## Arabidopsis thaliana At3g13940 – DNA binding / DNA-directed RNA polymerase [AT3G13940]

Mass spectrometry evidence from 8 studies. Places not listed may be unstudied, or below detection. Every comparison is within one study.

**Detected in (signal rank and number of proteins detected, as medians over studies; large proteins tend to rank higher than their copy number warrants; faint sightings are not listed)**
* mature pollen [rank 2200 of 3700 (1 study)]
* seedling [rank 4500 of 6800 (1 study)]

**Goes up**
* ciaf1-1 mutant vs wild type Col-0, in leaves of mature rosette of Arabidopsis thaliana: 1.4-fold (n=2)

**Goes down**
* Cvi-0 vs Col-0, imbibed seeds, monosomal fraction, in seeds of Arabidopsis thaliana accession Cvi-0 vs seeds of Arabidopsis thaliana accession Col-0: 2.5-fold (n=3)
* light-grown vs dark-grown, in Arabidopsis thaliana cell suspension cultures: quantified only in dark (n=4)
* carbon starvation vs control with carbon, in Arabidopsis thaliana Col-0 plants: 1.6-fold (n=4)

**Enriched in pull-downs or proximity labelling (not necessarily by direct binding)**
* SPL-GFP anti-GFP pull-down vs input, in anti-GFP pull-downs from nuclear extracts of induced inflorescences of Arabidopsis thaliana pSPL:SPL-GFP pAP1:AP1-GR ap1 cal plants at 9 days after induction vs nuclear extracts of induced inflorescences of Arabidopsis thaliana pSPL:SPL-GFP pAP1:AP1-GR ap1 cal plants at 9 days after induction: 9.7-fold (n=4)
* VRN1-FLAG line #37 IP vs IP in wild type without the transgene, in anti-FLAG immunoprecipitates from crosslinked nuclei of Arabidopsis thaliana seedlings: 4.1-fold (n=2)